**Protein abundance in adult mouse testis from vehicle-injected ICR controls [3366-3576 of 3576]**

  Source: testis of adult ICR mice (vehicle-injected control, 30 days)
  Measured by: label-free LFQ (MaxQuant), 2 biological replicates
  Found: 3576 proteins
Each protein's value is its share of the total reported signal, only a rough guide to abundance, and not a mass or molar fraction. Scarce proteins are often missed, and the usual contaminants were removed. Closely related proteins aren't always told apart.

Cpt1b (Carnitine O-palmitoyltransferase 1, muscle isoform) [Q924X2]: 3.7 ppm, found in 1 of 2; Arfgef1 (Brefeldin A-inhibited guanine nucleotide-exchange protein 1) [G3X9K3]: 3.7 ppm; Nudt19 (Acyl-coenzyme A diphosphatase NUDT19) [P11930]: 3.7 ppm, found in 1 of 2; Aak1 (AP2-associated protein kinase 1) [Q3UHJ0]: 3.7 ppm; Mapk14 (Mitogen-activated protein kinase 14) [P47811]: 3.7 ppm; Enpp5 (Ectonucleotide pyrophosphatase/phosphodiesterase family member 5) [Q9EQG7]: 3.6 ppm; Cdc42ep4 (Cdc42 effector protein 4) [Q9JM96]: 3.6 ppm; Atp2b1/Atp2b2 (Plasma membrane calcium-transporting ATPase 1) [G5E829]: 3.6 ppm, found in 1 of 2; Rras (Ras-related protein R-Ras) [P10833]: 3.6 ppm; Cog3 (Conserved oligomeric Golgi complex subunit 3) [Q8CI04]: 3.6 ppm, found in 1 of 2; Pold2 (DNA polymerase delta subunit 2) [O35654]: 3.5 ppm; Rabggta (Geranylgeranyl transferase type-2 subunit alpha) [Q9JHK4]: 3.5 ppm, found in 1 of 2; Slc35a4 [A0A087WQH8]: 3.5 ppm; Ube4b (Ubiquitin conjugation factor E4 B) [Q9ES00]: 3.5 ppm.
Upf2 (Regulator of nonsense transcripts 2) [A2AT37]: 3.5 ppm, found in 1 of 2; Star (Steroidogenic acute regulatory protein, mitochondrial) [P51557]: 3.5 ppm; Serpind1 (Heparin cofactor 2) [P49182]: 3.5 ppm, found in 1 of 2; Smap1 (Stromal membrane-associated protein 1) [Q91VZ6]: 3.5 ppm, found in 1 of 2; Tap2 (Antigen peptide transporter 2) [P36371]: 3.5 ppm, found in 1 of 2; Brat1 (Integrator complex assembly factor BRAT1) [Q8C3R1]: 3.5 ppm; Polr2i (DNA-directed RNA polymerase II subunit RPB9) [P60898]: 3.4 ppm, found in 1 of 2; Dhx32 (Putative pre-mRNA-splicing factor ATP-dependent RNA helicase DHX32) [Q8BZS9]: 3.4 ppm; Nat8f5 (Probable N-acetyltransferase family 8 member 5) [Q9QXS8]: 3.4 ppm; Ccdc65 (Dynein regulatory complex subunit 2) [Q8VHI7]: 3.4 ppm, found in 1 of 2; Nek9 (Serine/threonine-protein kinase Nek9) [Q8K1R7]: 3.4 ppm; Fam20b (Glycosaminoglycan xylosylkinase) [Q8VCS3]: 3.4 ppm; Cep295nl (CEP295 N-terminal-like protein) [Q497N6]: 3.4 ppm, found in 1 of 2; Dynlrb1 (Dynein light chain roadblock-type 1) [P62627]: 3.4 ppm, found in 1 of 2.
Pigk (GPI-anchor transamidase) [Q9CXY9]: 3.4 ppm, found in 1 of 2; Fkbp14 (Peptidyl-prolyl cis-trans isomerase FKBP14) [P59024]: 3.4 ppm; Atp6v1g1 (V-type proton ATPase subunit G 1) [Q9CR51]: 3.4 ppm; Stard5 (StAR-related lipid transfer protein 5) [Q9EPQ7]: 3.4 ppm, found in 1 of 2; Elmo1 (Engulfment and cell motility protein 1) [Q8BPU7]: 3.4 ppm, found in 1 of 2; Pnma6e (PNMA family member 6E) [A0A140LIU8]: 3.3 ppm; Med30 (Mediator of RNA polymerase II transcription subunit 30) [Q9CQI9]: 3.3 ppm, found in 1 of 2; H6pd (GDH/6PGL endoplasmic bifunctional protein) [Q8CFX1]: 3.3 ppm; Prrc2c (Protein PRRC2C) [Q3TLH4]: 3.3 ppm, found in 1 of 2; Casp3 (Caspase-3) [P70677]: 3.3 ppm, found in 1 of 2; Lamtor3 (Ragulator complex protein LAMTOR3) [O88653]: 3.3 ppm, found in 1 of 2; Ppp2r2d (Serine/threonine-protein phosphatase 2A 55 kDa regulatory subunit B delta isoform) [Q925E7]: 3.3 ppm, found in 1 of 2; Clcc1 (Chloride channel CLIC-like protein 1) [Q99LI2]: 3.3 ppm, found in 1 of 2; Aars2 (Alanine--tRNA ligase, mitochondrial) [Q14CH7]: 3.2 ppm, found in 1 of 2.
Tfip11 (Tuftelin-interacting protein 11) [Q9ERA6]: 3.2 ppm, found in 1 of 2; Lin7c (Protein lin-7 homolog C) [O88952]: 3.2 ppm, found in 1 of 2; Psmb8 (Proteasome subunit beta type-8) [P28063]: 3.2 ppm, found in 1 of 2; Cyp20a1 (Cytochrome P450 20A1) [Q8BKE6]: 3.2 ppm; Rhbdd3 (Rhomboid domain-containing protein 3) [Q8BP97]: 3.1 ppm; Abi1 (Abl interactor 1) [Q8CBW3]: 3.1 ppm, found in 1 of 2; F12 (Coagulation factor XII) [Q80YC5]: 3.1 ppm, found in 1 of 2; Lars2 (Probable leucine--tRNA ligase, mitochondrial) [Q8VDC0]: 3.1 ppm; Slc30a2 (Proton-coupled zinc antiporter SLC30A2) [Q2HJ10]: 3.1 ppm; Prrc1 (Protein PRRC1) [Q3UPH1]: 3.1 ppm, found in 1 of 2; Eif2b1 (Translation initiation factor eIF2B subunit alpha) [Q99LC8]: 3.1 ppm, found in 1 of 2; Pgs1 (CDP-diacylglycerol--glycerol-3-phosphate 3-phosphatidyltransferase, mitochondrial) [Q8BHF7]: 3.1 ppm, found in 1 of 2; Tbc1d13 (TBC1 domain family member 13) [Q8R3D1]: 3 ppm; Igha (Ig alpha chain C region) [P01878]: 3 ppm, found in 1 of 2.
Ak9 (Adenylate kinase 9) [G3UYQ4]: 3 ppm, found in 1 of 2; Spryd4 (SPRY domain-containing protein 4) [Q91WK1]: 3 ppm; Fam210b (Protein FAM210B, mitochondrial) [Q9D8B6]: 2.9 ppm, found in 1 of 2; Gbp2 (Guanylate-binding protein 2) [Q9Z0E6]: 2.9 ppm; Dnaaf11 (Dynein axonemal assembly factor 11) [O88978]: 2.9 ppm, found in 1 of 2; Dcaf1 (DDB1- and CUL4-associated factor 1) [Q80TR8]: 2.9 ppm, found in 1 of 2; Dcxr (L-xylulose reductase) [Q91X52]: 2.9 ppm, found in 1 of 2; Prss52 (Serine protease 52) [Q9D9M0]: 2.9 ppm, found in 1 of 2; Vta1 (Vacuolar protein sorting-associated protein VTA1 homolog) [Q9CR26]: 2.9 ppm; Itpr1 (Inositol 1,4,5-trisphosphate-gated calcium channel ITPR1) [P11881]: 2.9 ppm; Agrn (Agrin) [A2ASQ1]: 2.9 ppm, found in 1 of 2; Reep1 (Receptor expression-enhancing protein 1) [Q8BGH4]: 2.9 ppm; Pygm (Glycogen phosphorylase, muscle form) [Q9WUB3]: 2.9 ppm; Manba (Beta-mannosidase) [Q8K2I4]: 2.8 ppm, found in 1 of 2.
Epm2aip1 (EPM2A-interacting protein 1) [Q8VEH5]: 2.8 ppm; Faah (Fatty-acid amide hydrolase 1) [O08914]: 2.8 ppm; Emc3 (ER membrane protein complex subunit 3) [Q99KI3]: 2.8 ppm, found in 1 of 2; Bcl2l14 (Apoptosis facilitator Bcl-2-like protein 14) [Q9CPT0]: 2.8 ppm; Egfr (Epidermal growth factor receptor) [Q01279]: 2.8 ppm; Snx7 (Sorting nexin-7) [Q9CY18]: 2.8 ppm, found in 1 of 2; Mpp1 (55 kDa erythrocyte membrane protein) [P70290]: 2.8 ppm, found in 1 of 2; Arfgef2 (Brefeldin A-inhibited guanine nucleotide-exchange protein 2) [A2A5R2]: 2.8 ppm; Esyt1 (Extended synaptotagmin-1) [Q3U7R1]: 2.7 ppm, found in 1 of 2; Ephx2 (Bifunctional epoxide hydrolase 2) [P34914]: 2.7 ppm, found in 1 of 2; Crot (Peroxisomal carnitine O-octanoyltransferase) [Q9DC50]: 2.7 ppm; Sh3gl2 (Endophilin-A1) [Q62420]: 2.7 ppm, found in 1 of 2; Anpep (Aminopeptidase N) [P97449]: 2.7 ppm, found in 1 of 2; Trim80 (Tripartite motif-containing 80) [Q3V061]: 2.7 ppm, found in 1 of 2.
Elp1 (Elongator complex protein 1) [Q7TT37]: 2.7 ppm, found in 1 of 2; Strn (Striatin) [O55106]: 2.7 ppm, found in 1 of 2; Wac (WW domain-containing adapter protein with coiled-coil) [Q924H7]: 2.7 ppm, found in 1 of 2; Msi2 (RNA-binding protein Musashi homolog 2) [Q920Q6]: 2.7 ppm, found in 1 of 2; Clpp (ATP-dependent Clp protease proteolytic subunit, mitochondrial) [O88696]: 2.6 ppm, found in 1 of 2; Gmppa (Mannose-1-phosphate guanylyltransferase regulatory subunit alpha) [Q922H4]: 2.6 ppm; Snapin (SNARE-associated protein Snapin) [Q9Z266]: 2.6 ppm, found in 1 of 2; Mt3 (Metallothionein-3) [P28184]: 2.6 ppm, found in 1 of 2; Coq8a (Atypical kinase COQ8A, mitochondrial) [Q60936]: 2.6 ppm; Sec24d (SEC24 homolog D, COPII coat complex component) [Q6NXL1]: 2.6 ppm; Mxra7 (Matrix-remodeling-associated protein 7) [Q9CZH7]: 2.6 ppm, found in 1 of 2; Ipo9 (Importin-9) [Q91YE6]: 2.6 ppm, found in 1 of 2; Saa4 (Serum amyloid A-4 protein) [P31532]: 2.5 ppm; Nfia (Nuclear factor 1 A-type) [Q02780]: 2.5 ppm, found in 1 of 2.
Rnf181 (E3 ubiquitin-protein ligase RNF181) [Q9CY62]: 2.5 ppm, found in 1 of 2; Smarcb1 (SWI/SNF-related matrix-associated actin-dependent regulator of chromatin subfamily B member 1) [Q9Z0H3]: 2.5 ppm, found in 1 of 2; Nubp1 (Cytosolic Fe-S cluster assembly factor NUBP1) [Q9R060]: 2.4 ppm, found in 1 of 2; Gpatch11 (G patch domain-containing protein 11) [Q3UFS4]: 2.4 ppm, found in 1 of 2; Igkv5-39 (Immunoglobulin kappa variable 5-39) [A0A075B5M7]: 2.4 ppm, found in 1 of 2; Lmcd1 (LIM and cysteine-rich domains protein 1) [Q8VEE1]: 2.4 ppm, found in 1 of 2; Vps13c (Intermembrane lipid transfer protein VPS13C) [Q8BX70]: 2.4 ppm, found in 1 of 2; Stab1 (Stabilin-1) [Q8R4Y4]: 2.4 ppm, found in 1 of 2; Klc4 (Kinesin light chain 4) [Q9DBS5]: 2.4 ppm, found in 1 of 2; Creld1 (Protein disulfide isomerase Creld1) [Q91XD7]: 2.4 ppm, found in 1 of 2; Echdc1 (Ethylmalonyl-CoA decarboxylase) [Q9D9V3]: 2.4 ppm, found in 1 of 2; Dnajb12 (DnaJ homolog subfamily B member 12) [Q9QYI4]: 2.4 ppm, found in 1 of 2; Thoc6 (THO complex subunit 6 homolog) [Q5U4D9]: 2.3 ppm, found in 1 of 2; Znf622 (Cytoplasmic 60S subunit biogenesis factor ZNF622) [Q91VY9]: 2.3 ppm, found in 1 of 2.
Serpina1d (Alpha-1-antitrypsin 1-4) [Q00897]: 2.3 ppm, found in 1 of 2; Vps26b (Vacuolar protein sorting-associated protein 26B) [Q8C0E2]: 2.2 ppm, found in 1 of 2; Stk10 (Serine/threonine-protein kinase 10) [O55098]: 2.2 ppm, found in 1 of 2; Mcmbp (Mini-chromosome maintenance complex-binding protein) [Q8R3C0]: 2.2 ppm, found in 1 of 2; Stag3 (Cohesin subunit SA-3) [O70576]: 2.2 ppm; Nid2 (Nidogen-2) [O88322]: 2.2 ppm, found in 1 of 2; Gcc2 (GRIP and coiled-coil domain-containing protein 2) [Q8CHG3]: 2.1 ppm; Mfsd10 (Major facilitator superfamily domain-containing protein 10) [Q9D2V8]: 2.1 ppm; Gyg1 (Glycogenin-1) [Q9R062]: 2.1 ppm, found in 1 of 2; Spryd7 (SPRY domain-containing protein 7) [Q3TFQ1]: 2.1 ppm, found in 1 of 2; Azgp1 (Zinc-alpha-2-glycoprotein) [Q64726]: 2.1 ppm; Ptges (Prostaglandin E synthase) [Q9JM51]: 2.1 ppm, found in 1 of 2; Vps11 (Vacuolar protein sorting-associated protein 11 homolog) [Q91W86]: 2 ppm; Xdh (Xanthine dehydrogenase/oxidase) [Q00519]: 2 ppm.
Pigo (GPI ethanolamine phosphate transferase 3, catalytic subunit) [Q9JJI6]: 2 ppm, found in 1 of 2; Serpina3g (Serine protease inhibitor A3G) [Q5I2A0]: 2 ppm, found in 1 of 2; Gpld1 (Phosphatidylinositol-glycan-specific phospholipase D) [O70362]: 2 ppm, found in 1 of 2; Diaph1 (Protein diaphanous homolog 1) [O08808]: 2 ppm; Crkl (Crk-like protein) [P47941]: 2 ppm, found in 1 of 2; Slc25a51 (Mitochondrial nicotinamide adenine dinucleotide transporter SLC25A51) [Q5HZI9]: 2 ppm, found in 1 of 2; Slc25a12 (Electrogenic aspartate/glutamate antiporter SLC25A12, mitochondrial) [Q8BH59]: 2 ppm; Ampd3 (AMP deaminase 3) [O08739]: 1.9 ppm, found in 1 of 2; Yif1a (Protein YIF1A) [Q91XB7]: 1.9 ppm, found in 1 of 2; Usp15 (Ubiquitin carboxyl-terminal hydrolase 15) [Q8R5H1]: 1.9 ppm, found in 1 of 2; Slc7a6 (Y+L amino acid transporter 2) [Q8BGK6]: 1.9 ppm, found in 1 of 2; Stard10 (START domain-containing protein 10) [Q9JMD3]: 1.9 ppm, found in 1 of 2; Tmem41b (Transmembrane protein 41B) [Q8K1A5]: 1.8 ppm, found in 1 of 2; Pdlim7 (PDZ and LIM domain protein 7) [Q3TJD7]: 1.8 ppm, found in 1 of 2.
Mtres1 (Mitochondrial transcription rescue factor 1) [Q9CQF4]: 1.8 ppm, found in 1 of 2; Ubtf (Nucleolar transcription factor 1) [P25976]: 1.8 ppm, found in 1 of 2; Tspan31 (Tetraspanin-31) [Q9CQ88]: 1.8 ppm, found in 1 of 2; Dis3l2 (DIS3-like exonuclease 2) [Q8CI75]: 1.8 ppm; H2-K1 (H-2 class I histocompatibility antigen, K-W28 alpha chain) [P03991]: 1.8 ppm, found in 1 of 2; Casp6 (Caspase-6) [O08738]: 1.8 ppm, found in 1 of 2; Cfap161 (Cilia- and flagella-associated protein 161) [Q6P8Y0]: 1.8 ppm, found in 1 of 2; Prepl (Prolyl endopeptidase-like) [Q8C167]: 1.8 ppm; Bod1l (Biorientation of chromosomes in cell division protein 1-like 1) [E9Q6J5]: 1.7 ppm, found in 1 of 2; Fryl (FRY like transcription coactivator) [F8VQ05]: 1.7 ppm, found in 1 of 2; Adam10 (Disintegrin and metalloproteinase domain-containing protein 10) [O35598]: 1.7 ppm, found in 1 of 2; Fuca2 (Plasma alpha-L-fucosidase) [Q99KR8]: 1.7 ppm, found in 1 of 2; Aox3 (Aldehyde oxidase 3) [G3X982]: 1.7 ppm; Nub1 (NEDD8 ultimate buster 1) [P54729]: 1.7 ppm, found in 1 of 2.
Psmb10 (Proteasome subunit beta type-10) [O35955]: 1.7 ppm, found in 1 of 2; Elovl5 (Very long chain fatty acid elongase 5) [Q8BHI7]: 1.7 ppm; Pi4k2b (Phosphatidylinositol 4-kinase type 2-beta) [Q8CBQ5]: 1.7 ppm, found in 1 of 2; Sec16a (Protein transport protein Sec16A) [E9QAT4]: 1.7 ppm; Ntpcr (Cancer-related nucleoside-triphosphatase homolog) [Q9CQA9]: 1.7 ppm, found in 1 of 2; Xpo6 (Exportin-6) [Q924Z6]: 1.6 ppm, found in 1 of 2; Fbxw5 (F-box/WD repeat-containing protein 5) [Q9QXW2]: 1.6 ppm, found in 1 of 2; Gm136 (Uncharacterized protein C6orf163 homolog) [Q3V037]: 1.6 ppm, found in 1 of 2; Tktl1 (Transketolase-like protein 1) [Q99MX0]: 1.6 ppm, found in 1 of 2; Plcb3 (1-phosphatidylinositol 4,5-bisphosphate phosphodiesterase beta-3) [P51432]: 1.5 ppm, found in 1 of 2; Pi4k2a (Phosphatidylinositol 4-kinase type 2-alpha) [Q2TBE6]: 1.5 ppm, found in 1 of 2; Entpd6 (Ectonucleoside triphosphate diphosphohydrolase 6) [Q3U0P5]: 1.5 ppm, found in 1 of 2; Bcam (Basal cell adhesion molecule) [Q9R069]: 1.5 ppm, found in 1 of 2; Mroh1 (Maestro heat-like repeat-containing protein family member 1) [E0CZ22]: 1.5 ppm, found in 1 of 2.
Adam9 (Disintegrin and metalloproteinase domain-containing protein 9) [Q61072]: 1.5 ppm, found in 1 of 2; Far1 (Fatty acyl-CoA reductase 1) [Q922J9]: 1.5 ppm, found in 1 of 2; Natd1 (Protein NATD1) [Q9DBW3]: 1.4 ppm; Stk38 (Serine/threonine-protein kinase 38) [Q91VJ4]: 1.4 ppm, found in 1 of 2; Fmo2 (Dimethylaniline monooxygenase [N-oxide-forming] 2) [Q8K2I3]: 1.4 ppm, found in 1 of 2; Kif21a (Kinesin-like protein KIF21A) [Q9QXL2]: 1.4 ppm, found in 1 of 2; Lyplal1 (Lysophospholipase-like protein 1) [Q3UFF7]: 1.4 ppm, found in 1 of 2; Cth (Cystathionine gamma-lyase) [Q8VCN5]: 1.4 ppm; Ube2r2 (Ubiquitin-conjugating enzyme E2 R2) [Q6ZWZ2]: 1.4 ppm, found in 1 of 2; Dnaja3 (DnaJ homolog subfamily A member 3, mitochondrial) [Q99M87]: 1.4 ppm, found in 1 of 2; Cobll1 (Cordon-bleu protein-like 1) [Q3UMF0]: 1.4 ppm; Rmdn1 (Regulator of microtubule dynamics protein 1) [Q9DCV4]: 1.4 ppm, found in 1 of 2; Homer1 (Homer protein homolog 1) [Q9Z2Y3]: 1.4 ppm, found in 1 of 2; Kif17 (Kinesin-like protein KIF17) [Q99PW8]: 1.3 ppm, found in 1 of 2.
Serpinb6b (NK13) [O08804]: 1.3 ppm, found in 1 of 2; Itsn1 (Intersectin-1) [Q9Z0R4]: 1.3 ppm, found in 1 of 2; Aacs (Acetoacetyl-CoA synthetase) [Q9D2R0]: 1.3 ppm, found in 1 of 2; Wdhd1 (WD repeat and HMG-box DNA-binding protein 1) [P59328]: 1.3 ppm, found in 1 of 2; Pakap (PALM2-AKAP2 fusion protein) [O54931]: 1.3 ppm, found in 1 of 2; Wdr48 (WD repeat-containing protein 48) [Q8BH57]: 1.3 ppm, found in 1 of 2; Gnmt (Glycine N-methyltransferase) [Q9QXF8]: 1.2 ppm; Bag3 (BAG family molecular chaperone regulator 3) [Q9JLV1]: 1.2 ppm, found in 1 of 2; Use1 (Vesicle transport protein USE1) [Q9CQ56]: 1.2 ppm, found in 1 of 2; Gak (Cyclin-G-associated kinase) [Q99KY4]: 1.2 ppm, found in 1 of 2; Nlrx1 (NLR family member X1) [Q3TL44]: 1.1 ppm, found in 1 of 2; Amy1/Amy2a5 (Alpha-amylase 1) [P00687]: 1.1 ppm; Cpsf4 (Cleavage and polyadenylation specificity factor subunit 4) [Q8BQZ5]: 1.1 ppm, found in 1 of 2; Siglec1 (Sialoadhesin) [Q62230]: 1.1 ppm, found in 1 of 2.
Gbp7 (Guanylate-binding protein 7) [Q91Z40]: 1 ppm, found in 1 of 2; Araf (Serine/threonine-protein kinase A-Raf) [P04627]: 1 ppm, found in 1 of 2; Ifi35 (Interferon-induced 35 kDa protein homolog) [Q9D8C4]: 0.93 ppm, found in 1 of 2; Spon1 (Spondin-1) [Q8VCC9]: 0.9 ppm, found in 1 of 2; Sorbs1 (Sorbin and SH3 domain-containing protein 1) [Q62417]: 0.87 ppm, found in 1 of 2; Lama1 (Laminin subunit alpha-1) [P19137]: 0.87 ppm, found in 1 of 2; Ccdc88a (Girdin) [Q5SNZ0]: 0.84 ppm, found in 1 of 2; Fggy (FGGY carbohydrate kinase domain-containing protein) [A2AJL3]: 0.82 ppm, found in 1 of 2; Iws1 (Protein IWS1 homolog) [Q8C1D8]: 0.77 ppm, found in 1 of 2; Selenop (Selenoprotein P) [P70274]: 0.77 ppm, found in 1 of 2; Ubxn7 (UBX domain-containing protein 7) [Q6P5G6]: 0.69 ppm, found in 1 of 2; Osbpl1a (Oxysterol-binding protein-related protein 1) [Q91XL9]: 0.67 ppm, found in 1 of 2; Crtap (Cartilage-associated protein) [Q9CYD3]: 0.61 ppm, found in 1 of 2; Slc4a1 (Band 3 anion transport protein) [P04919]: 0.52 ppm, found in 1 of 2.
Irgm1 (Immunity-related GTPase family M protein 1) [Q60766]: 0.34 ppm, found in 1 of 2.